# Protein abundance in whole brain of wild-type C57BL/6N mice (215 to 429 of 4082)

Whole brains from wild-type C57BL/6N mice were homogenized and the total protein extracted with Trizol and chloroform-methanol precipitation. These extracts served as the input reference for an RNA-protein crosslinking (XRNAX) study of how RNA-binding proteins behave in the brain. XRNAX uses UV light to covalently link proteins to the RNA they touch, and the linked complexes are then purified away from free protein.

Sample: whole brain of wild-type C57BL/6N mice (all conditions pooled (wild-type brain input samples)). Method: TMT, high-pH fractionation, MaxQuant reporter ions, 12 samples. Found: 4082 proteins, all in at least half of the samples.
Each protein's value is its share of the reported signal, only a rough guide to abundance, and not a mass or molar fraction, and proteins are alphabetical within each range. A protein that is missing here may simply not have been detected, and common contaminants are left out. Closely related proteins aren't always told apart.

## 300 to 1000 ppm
Gene	Protein name
Abat	4-aminobutyrate aminotransferase, mitochondrial
Acadm	Medium-chain specific acyl-CoA dehydrogenase, mitochondrial
Acadvl	Very long-chain specific acyl-CoA dehydrogenase, mitochondrial
Acly	ATP-citrate synthase
Actr3	Actin-related protein 3
Ahcy	Adenosylhomocysteinase
Ak3	GTP:AMP phosphotransferase AK3, mitochondrial
Akr1b1	Aldo-keto reductase family 1 member B1
Aldh6a1	Methylmalonate-semialdehyde/malonate-semialdehyde dehydrogenase [acylating], mitochondrial
Aldoc	Fructose-bisphosphate aldolase C
Amph	Amphiphysin
Anxa1	Annexin A1
Ap2a2	AP-2 complex subunit alpha-2
Ap2m1	AP-2 complex subunit mu
Arf3	ADP-ribosylation factor 3
Arpc1a	Actin-related protein 2/3 complex subunit 1A
Arpc5	Actin-related protein 2/3 complex subunit 5
Ass1	Argininosuccinate synthase
Atic	Bifunctional purine biosynthesis protein ATIC
Atox1	Copper transport protein ATOX1
Atp1a2	Sodium/potassium-transporting ATPase subunit alpha-2
Atp2b2	Plasma membrane calcium-transporting ATPase 2
Atp5pb	ATP synthase peripheral stalk subunit b, mitochondrial
Atp5po	ATP synthase peripheral stalk subunit OSCP, mitochondrial
Atp6v0a1	V-type proton ATPase 116 kDa subunit a 1
Atp6v1a	V-type proton ATPase catalytic subunit A
Atp6v1c1	V-type proton ATPase subunit C 1
Baiap2	BAR/IMD domain-containing adapter protein 2
Bcan	Brevican core protein
Bcas1	Breast carcinoma-amplified sequence 1 homolog
Ca2	Carbonic anhydrase 2
Calb2	Calretinin
Calu	Calumenin
Capn2	Calpain-2 catalytic subunit
Capza2	F-actin-capping protein subunit alpha-2
Cbr1	Carbonyl reductase [NADPH] 1
Cct2	T-complex protein 1 subunit beta
Cct3	T-complex protein 1 subunit gamma
Cct4	T-complex protein 1 subunit delta
Cct7	T-complex protein 1 subunit eta
Cisd1	CDGSH iron-sulfur domain-containing protein 1
Ckmt1	Creatine kinase U-type, mitochondrial
Cltb	Clathrin light chain B
Cndp2	Cytosolic non-specific dipeptidase
Cnn1	Calponin-1
Cnn2	Calponin-2
Cox5a	Cytochrome c oxidase subunit 5A, mitochondrial
Cox5b	Cytochrome c oxidase subunit 5B, mitochondrial
Cox6b1	Cytochrome c oxidase subunit 6B1
Cp	Ceruloplasmin
Cs	Citrate synthase, mitochondrial
Ctnna1	Catenin alpha-1
Ctnna2	Catenin alpha-2
Ctsb	Cathepsin B
Cycs	Cytochrome c, somatic
Dars1	Aspartate--tRNA ligase, cytoplasmic
Ddb1	DNA damage-binding protein 1
Ddx1	ATP-dependent RNA helicase DDX1
Ddx3x/D1Pas1	ATP-dependent RNA helicase DDX3X
Dhrs1	Dehydrogenase/reductase SDR family member 1
Dld	Dihydrolipoyl dehydrogenase, mitochondrial
Dnm1l	Dynamin-1-like protein
Dnm2	Dynamin-2
Dpysl3	Dihydropyrimidinase-related protein 3
Dpysl5	Dihydropyrimidinase-related protein 5
Dstn	Destrin
Dync1li1	Cytoplasmic dynein 1 light intermediate chain 1
Echs1	Enoyl-CoA hydratase, mitochondrial
Eea1	Early endosome antigen 1
Eef1b	Elongation factor 1-beta
Eef1g	Elongation factor 1-gamma
Efhd2	EF-hand domain-containing protein D2
Eif3a	Eukaryotic translation initiation factor 3 subunit A
Epb41l2	Band 4.1-like protein 2
Etfa	Electron transfer flavoprotein subunit alpha, mitochondrial
Etfdh	Electron transfer flavoprotein-ubiquinone oxidoreductase, mitochondrial
Ezr	Ezrin
Fkbp3	Peptidyl-prolyl cis-trans isomerase FKBP3
Flnc	Filamin-C
Fscn1	Fascin
G6pdx	Glucose-6-phosphate 1-dehydrogenase X
Gdi1	Rab GDP dissociation inhibitor alpha
Glo1	Lactoylglutathione lyase
Gnai2	Guanine nucleotide-binding protein G(i) subunit alpha-2
Gnb1	Guanine nucleotide-binding protein G(I)/G(S)/G(T) subunit beta-1
Gpm6a	Neuronal membrane glycoprotein M6-a
Gpx1	Glutathione peroxidase 1
Gsn	Gelsolin
Gsta4	Glutathione S-transferase A4
Gsto1	Glutathione S-transferase omega-1
H1-3	Histone H1.3
H3c2	Histone H3.2
Hdgf	Hepatoma-derived growth factor
Hdlbp	Vigilin
Hexb	Beta-hexosaminidase subunit beta
Hint1	Adenosine 5'-monophosphoramidase HINT1
Hmgb1	High mobility group protein B1
Hnrnpa1	Heterogeneous nuclear ribonucleoprotein A1
Hnrnpd	Heterogeneous nuclear ribonucleoprotein D0
Hnrnpl	Heterogeneous nuclear ribonucleoprotein L
Hsd17b12	Very-long-chain 3-oxoacyl-CoA reductase
Hyou1	Hypoxia up-regulated protein 1
Idh1	Isocitrate dehydrogenase [NADP] cytoplasmic
Ina	Alpha-internexin
Iqgap1	Ras GTPase-activating-like protein IQGAP1
Itgav	Integrin alpha-V
Itpr1	Inositol 1,4,5-trisphosphate-gated calcium channel ITPR1
Kiaa0513	Uncharacterized protein KIAA0513
Klc1	Kinesin light chain 1
Kpnb1	Importin subunit beta-1
Lap3	Cytosol aminopeptidase
Lgals1	Galectin-1
Lsamp	Limbic system-associated membrane protein
Lta4h	Leukotriene A-4 hydrolase
Mag	Myelin-associated glycoprotein
Mapre1	Microtubule-associated protein RP/EB family member 1
Mecp2	Methyl-CpG-binding protein 2
Mthfd1	C-1-tetrahydrofolate synthase, cytoplasmic
Mtpn	Myotrophin
Myl12a	Myosin, light chain 12A, regulatory, non-sarcomeric
Myo6	Unconventional myosin-VI
Napb	Beta-soluble NSF attachment protein
Napg	Gamma-soluble NSF attachment protein
Nckap1	Nck-associated protein 1
Ndrg2	Protein NDRG2
Ndufa4	Cytochrome c oxidase subunit NDUFA4
Ndufa8	NADH dehydrogenase [ubiquinone] 1 alpha subcomplex subunit 8
Ndufb10	NADH dehydrogenase [ubiquinone] 1 beta subcomplex subunit 10
Nefl	Neurofilament light polypeptide
Nipsnap2	Protein NipSnap homolog 2
Nnt	NAD(P) transhydrogenase, mitochondrial
Nptn	Neuroplastin
Oat	Ornithine aminotransferase, mitochondrial
Ogdh	2-oxoglutarate dehydrogenase complex component E1
Opa1	Dynamin-like GTPase OPA1, mitochondrial
Paics	Bifunctional phosphoribosylaminoimidazole carboxylase/phosphoribosylaminoimidazole succinocarboxamide synthetase
Pals2	Protein PALS2
Park7	Parkinson disease protein 7 homolog
Pdcd6ip	Programmed cell death 6-interacting protein
Pdha1	Pyruvate dehydrogenase E1 component subunit alpha, somatic form, mitochondrial
Pdia4	Protein disulfide-isomerase A4
Pdlim5	PDZ and LIM domain protein 5
Pea15	Astrocytic phosphoprotein PEA-15
Pfn2	Profilin-2
Pgm1	Phosphoglucomutase-1
Phgdh	D-3-phosphoglycerate dehydrogenase
Pitpna	Phosphatidylinositol transfer protein alpha isoform
Plxnb2	Plexin-B2
Ppa1	Inorganic pyrophosphatase
Ppid	Peptidyl-prolyl cis-trans isomerase D
Ppp1cb	Serine/threonine-protein phosphatase PP1-beta catalytic subunit
Prdx2	Peroxiredoxin-2
Prkcg	Protein kinase C gamma type
Prkcsh	Glucosidase 2 subunit beta
Prmt1	Protein arginine N-methyltransferase 1
Psma7	Proteasome subunit alpha type-7
Psmd13	26S proteasome non-ATPase regulatory subunit 13
Ptprz1	Receptor-type tyrosine-protein phosphatase zeta
Qdpr	Dihydropteridine reductase
Rab3a	Ras-related protein Rab-3A
Rab7a	Ras-related protein Rab-7a
Rad23b	UV excision repair protein RAD23 homolog B
Ran	GTP-binding nuclear protein Ran
Rap1a	Ras-related protein Rap-1A
Rhoa	Transforming protein RhoA
Rnh1	Ribonuclease inhibitor
Rock2	Rho-associated protein kinase 2
Rpl17	Large ribosomal subunit protein uL22
Rpl23a	Large ribosomal subunit protein uL23
Rpl6	Large ribosomal subunit protein eL6
Rpl7	Large ribosomal subunit protein uL30
Rplp2	Large ribosomal subunit protein P2
Rpn1	Dolichyl-diphosphooligosaccharide--protein glycosyltransferase subunit 1
Rps2	Small ribosomal subunit protein uS5
Rps3	Small ribosomal subunit protein uS3
Rpsa	Small ribosomal subunit protein uS2
Rtn4	Reticulon-4
Sdha	Succinate dehydrogenase [ubiquinone] flavoprotein subunit, mitochondrial
Septin11	Septin-11
Septin2	Septin-2
Septin5	Septin-5
Serbp1	SERPINE1 mRNA-binding protein 1
Serpinh1	Serpin H1
Sfpq	Splicing factor, proline- and glutamine-rich
Sirpa	Tyrosine-protein phosphatase non-receptor type substrate 1
Slc25a5	ADP/ATP translocase 2
Sorbs2	Sorbin and SH3 domain containing 2
Sptbn2	Spectrin beta chain
Ssb	Lupus La protein homolog
St13	Hsc70-interacting protein
Strap	Serine-threonine kinase receptor-associated protein
Stx1a	Syntaxin-1A
Suclg1	Succinate--CoA ligase [ADP/GDP-forming] subunit alpha, mitochondrial
Syncrip	Heterogeneous nuclear ribonucleoprotein Q
Synpo	Synaptopodin
Syp	Synaptophysin
Syt2	Synaptotagmin-2
Tagln3	Transgelin-3
Taldo1	Transaldolase
Tcp1	T-complex protein 1 subunit alpha
Tf	Serotransferrin
Thy1	Thy-1 membrane glycoprotein
Tjp1	Tight junction protein 1
Tln2	Talin-2
Tomm70	Mitochondrial import receptor subunit TOM70
Tpm4	Tropomyosin alpha-4 chain
Tpp1	Tripeptidyl-peptidase 1
Tpt1	Translationally-controlled tumor protein
Tubb3	Tubulin beta-3 chain
Txn	Thioredoxin
Uqcrc1	Cytochrome b-c1 complex subunit 1, mitochondrial
Usp5	Ubiquitin carboxyl-terminal hydrolase 5
Xpo1	Exportin-1
Ywhah	14-3-3 protein eta
Ywhaq	14-3-3 protein theta